**Eriodictyol**

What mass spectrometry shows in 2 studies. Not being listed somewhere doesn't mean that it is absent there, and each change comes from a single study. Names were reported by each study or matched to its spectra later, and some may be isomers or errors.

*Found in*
- old leaf (Malus domestica) [1 study]
- young leaf (Malus domestica) [1 study]
- old leaf (Malus domestica x Pyrus communis) [1 study]
- young leaf (Malus domestica x Pyrus communis) [1 study]
- old leaf (Pyrus communis) [1 study]
- young leaf (Pyrus communis) [1 study]
- feces (microbial community with Homo sapiens) [1 study]

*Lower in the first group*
- week 4 vs week 1 after diagnosis, in stool of people with primary Clostridioides difficile infection: 2.6-fold (n=36)